PS 36:1

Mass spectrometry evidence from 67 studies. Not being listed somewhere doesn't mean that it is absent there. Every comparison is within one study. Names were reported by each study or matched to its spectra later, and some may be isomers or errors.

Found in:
* blood plasma (Homo sapiens) | 6 studies
* liver (Mus musculus) | 6 studies
* blood plasma (Mus musculus) | 4 studies
* sciatic nerve (Mus musculus) | 3 studies
* head (Drosophila melanogaster) | 2 studies
* eggs (Aedes albopictus) | 1 study
* leaf (Arabidopsis thaliana) | 1 study
* root (Arabidopsis thaliana) | 1 study
* larva (Danio rerio) | 1 study
* white adipose tissue (Homo sapiens) | 1 study
* Huh7 cells (Homo sapiens) | 1 study
* subcutaneous adipose tissue (Homo sapiens) | 1 study
* GSC 8-11 cells (Homo sapiens) | 1 study
* pancreatic cyst fluid (Homo sapiens) | 1 study
* skeletal muscle (Homo sapiens) | 1 study
* muscle (Homo sapiens) | 1 study
* liver (Homo sapiens) | 1 study
* BT-549 cells (Homo sapiens) | 1 study
* feces (Homo sapiens) | 1 study
* esophagus (Homo sapiens) | 1 study
* prostate (Homo sapiens) | 1 study
* hepatocytes (Homo sapiens) | 1 study
* umbilical cord blood plasma (Homo sapiens) | 1 study
* cord blood plasma (Homo sapiens) | 1 study
* HOG cells (Homo sapiens) | 1 study
* brain organoids (Homo sapiens) | 1 study
* adipose stem cells (Homo sapiens) | 1 study
* HEK293T cells (Homo sapiens) | 1 study
* neutrophils (Homo sapiens) | 1 study
* frontal cortex (Homo sapiens) | 1 study
* HT-1080 cells (Homo sapiens) | 1 study
* glioblastoma stem cells (Homo sapiens) | 1 study
* A549 cells (Homo sapiens) | 1 study
* C2C12 cells (Mus musculus) | 1 study
* adrenal gland (Mus musculus) | 1 study
* ear skin (Mus musculus) | 1 study
* small intestine (Mus musculus) | 1 study
* white adipose tissue (Mus musculus) | 1 study
* kidney (Mus musculus) | 1 study
* retina (Mus musculus) | 1 study
* dorsal root ganglion (Mus musculus) | 1 study
* cecal contents (Mus musculus) | 1 study
* heart (Mus musculus) | 1 study
* epididymal adipose tissue (Mus musculus) | 1 study
* cerebral cortex (Mus musculus) | 1 study
* skeletal muscle (Mus musculus) | 1 study
* RAW264.7 cells (Mus musculus) | 1 study
* entorhinal cortex (Mus musculus) | 1 study
* primary visual cortex (Mus musculus) | 1 study
* cortical neurons (Mus musculus) | 1 study
* CH12 cells (Mus musculus) | 1 study
* macrophages (Mus musculus) | 1 study
* brain (Mus musculus) | 1 study
* spinal cord (Mus musculus) | 1 study
* blood serum (Mus musculus) | 1 study
* heart ventricle (Mus musculus) | 1 study
* mPDAC1 cells (Mus musculus) | 1 study
* pancreatic cancer cells (Mus musculus) | 1 study
* embryonic cerebral cortex (Mus musculus) | 1 study
* CD4+ T cells (Mus musculus) | 1 study
* blood plasma (Rattus norvegicus) | 1 study
* supraspinatus muscle (Rattus norvegicus) | 1 study
* distal colon (Rattus norvegicus) | 1 study
* colon (Rattus norvegicus) | 1 study
* intestinal neoplasm (Rattus norvegicus) | 1 study
* blood serum (Rattus norvegicus) | 1 study
* hippocampus (Rattus norvegicus) | 1 study
* kidney (Rattus norvegicus) | 1 study
* cultured cells (Trypanosoma brucei brucei) | 1 study

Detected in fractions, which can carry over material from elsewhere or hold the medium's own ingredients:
* corpus luteum, lipid droplets (Bos taurus) | 1 study
* skeletal muscle, mitochondria (Homo sapiens) | 1 study
* frontal cortex, extracellular vesicles (Homo sapiens) | 1 study
* RAW264.7 cells, dense microsomes (Mus musculus) | 1 study
* RAW264.7 cells, mitochondria (Mus musculus) | 1 study
* RAW264.7 cells, nucleus (Mus musculus) | 1 study
* RAW264.7 cells, plasma membrane (Mus musculus) | 1 study
* endothelial cells, extracellular vesicles (Mus musculus) | 1 study
* kidney cortex, mitochondria (Rattus norvegicus) | 1 study

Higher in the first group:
* adipose tissue of wild-caught male Mozambique tilapia from Loskop Dam; pansteatitis vs healthy, in males: 5.8× (n=9)
* atria of approximately 20-week-old female FVB/N mice; dnPI3K transgene (homozygous) vs non-transgenic, females: 1.9× (n=10)
* atria of approximately 20-week-old male FVB/N mice; dnPI3K transgene (homozygous) vs non-transgenic, males: 1.8× (n=7)
* blood plasma of mice; db/db diabetic vs db/m control: 1.8× (n=5)
* maternal blood plasma from pregnant women; delivery vs first trimester: 2× (n=56)
* plasma of pregnant women; delivery vs first trimester: 1.5× (n=44)
* left ventricle heart tissue of mice; infarct region 7 days after ischemia/reperfusion vs sham control: 2.8× (n=6)
* ventricles of 26-week-old female mice; dilated cardiomyopathy vs non-transgenic, both on standard chow: 2.1× (n=8)
* ventricles of 26-week-old male mice; dilated cardiomyopathy vs non-transgenic, both on standard chow: 2× (n=7)
* KrasG12D; Trp53-null mouse pancreatic ductal adenocarcinoma cells (mPDAC1) cultured in RPMI-1640; lipid-depleted vs lipid-replete serum, in RPMI: 2.7× (n=3)
* KrasG12D; Trp53-null mouse pancreatic ductal adenocarcinoma cells (mPDAC1) cultured in TIFM supplemented with 1.149 mM arginine; lipid-depleted vs lipid-replete serum, in TIFM + arginine: 4.4× (n=3)
* left supraspinatus muscle of rats; 10 days after rotator cuff tear vs before tear: 1.8× (n=5)
* left supraspinatus muscle of rats; 30 days after rotator cuff tear vs before tear: 2.2× (n=5)
* left supraspinatus muscle of rats; 60 days after rotator cuff tear vs before tear: 2× (n=5)
* ventricles of approximately 20-week-old female FVB/N mice; dnPI3K transgene (homozygous) vs non-transgenic, females: 1.6× (n=11)

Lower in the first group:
* human A549 lung cancer cells grown in 20% FBS with 13C-serine; 2 µM fumonisin B1 vs vehicle (0.1% DMSO): 1.6× (n=3)
* brain of Plp1-iCKO-Myrf mice; Cre-positive (Myrf loss) vs Cre-negative, 12 weeks after tamoxifen: 1.9× (n=5)
* brain of Plp1-iCKO-Myrf mice; Cre-positive (Myrf loss) vs Cre-negative, 18 weeks after tamoxifen: 1.8× (n=6)
* cecal contents of 129S6/SvEvTac mice; high-fat diet (placebo water) vs chow diet: 7.2× (n=4)
* cecal contents of C57BL/6J mice; metronidazole vs placebo, both on high-fat diet: 21× (n=4)
* cecal contents of C57BL/6J mice; vancomycin vs placebo, both on high-fat diet: 12× (n=4)
* human RKI1 patient-derived glioblastoma stem cells; CMPD1 (25 µM, 14 days) persister cells vs untreated parent cells: 2.3× (n=3)
* mouse pancreatic ductal adenocarcinoma mPDAC1 cells cultured in RPMI; alpha-eleostearic acid (50 uM, 24 h) vs vehicle, in RPMI: 2.1× (n=3)
* mouse pancreatic ductal adenocarcinoma mPDAC1 cells cultured in tumor interstitial fluid medium (TIFM); alpha-eleostearic acid (50 uM, 24 h) vs vehicle, in TIFM: 1.7× (n=3)
* KrasG12D; Trp53-null mouse pancreatic ductal adenocarcinoma cells (mPDAC1) cultured in TIFM supplemented with 1.149 mM arginine vs KrasG12D; Trp53-null mouse pancreatic ductal adenocarcinoma cells (mPDAC1) cultured in TIFM; arginine supplementation (1.149 mM) vs none, in TIFM with lipid-replete serum: 3.9× (n=3)
* spinal cord of Plp1-iCKO-Myrf mice; Cre-positive (Myrf loss) vs Cre-negative, 12 weeks after tamoxifen: 1.8× (n=5)
* spinal cord of Plp1-iCKO-Myrf mice; Cre-positive (Myrf loss) vs Cre-negative, 18 weeks after tamoxifen: 1.9× (n=8)
* white adipose tissue of adult male F344 rats; 8 weeks of endurance training vs sedentary control: 1.6× (n=5)